## stmn1b, Stathmin, Danio rerio

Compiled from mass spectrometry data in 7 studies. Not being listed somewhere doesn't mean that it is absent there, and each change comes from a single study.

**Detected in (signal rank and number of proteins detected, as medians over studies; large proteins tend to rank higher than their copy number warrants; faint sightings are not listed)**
  tectum and habenula — #78 of 720 (1 study)
  telencephalon — #84 of 700 (1 study)
  medulla oblongata — #86 of 580 (1 study)
  eye — #560 of 2700 (1 study)
  testis — #460 of 1100 (1 study)
  sperm — #1500 of 4700 (1 study)
  atrium — #2100 of 5300 (1 study)
  larval trunk — #3800 of 5700 (1 study)

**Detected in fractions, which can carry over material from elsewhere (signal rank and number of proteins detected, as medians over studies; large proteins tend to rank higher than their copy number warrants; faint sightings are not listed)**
  retina photoreceptors, outer segments — #300 of 1000 (1 study)

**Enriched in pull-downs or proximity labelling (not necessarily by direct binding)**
  BONCAT (DBCO-agarose click) pull-downs from whole zebrafish larvae; AHA-labeled (4 mM, 48 h) vs unlabeled control: 4.5-fold (n=3)